## Pseudomonas putida UPF0434 protein PP_1901 (PP_1901) [Q88LM8]

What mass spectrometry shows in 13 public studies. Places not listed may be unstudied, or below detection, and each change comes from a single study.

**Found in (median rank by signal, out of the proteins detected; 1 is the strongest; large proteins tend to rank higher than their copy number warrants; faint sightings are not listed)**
- cultured cells; #990 of 2000 (13 studies, middle half 870 to 1200)

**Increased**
- CRISPRi PP_0812+PP_0813 vs control strain, in Pseudomonas putida KT2440 CRISPRi strains engineered for isoprenol production: 2x (n=3)

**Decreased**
- 50 uM PQQ vs DMSO, start-phase culture, in Pseudomonas putida KT2440 cells: 1.7x (n=4)